Pld6, Mitochondrial cardiolipin hydrolase in Mus musculus [Q5SWZ9]

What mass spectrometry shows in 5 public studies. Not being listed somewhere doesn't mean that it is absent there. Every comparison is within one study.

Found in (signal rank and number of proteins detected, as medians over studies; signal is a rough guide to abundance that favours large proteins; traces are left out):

• brown adipose tissue | #3800 of 7900 (1 study)
• mini-oocytes | #3500 of 6000 (1 study)
• round spermatids | #3900 of 7000 (1 study)
• spermatocytes | #4600 of 7000 (1 study)
• spermatogonia | #4700 of 7300 (1 study)
• testis | #5300 of 8400 (1 study)

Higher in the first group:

• 4F mini-oocytes (day 21) vs in vivo fully grown oocytes — oocyte-like cells (mini-oocytes) induced in culture from mouse embryonic stem cells vs fully grown oocytes collected from ovaries of mice — 2.1× (n=3)
• early pachytene vs zygotene spermatocytes — sorted male germ cells from mouse testis — 2.2× (n=3)

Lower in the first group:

• postnatal day 5 vs day 2 — oocytes isolated from mouse ovaries — 3.5× (n=6)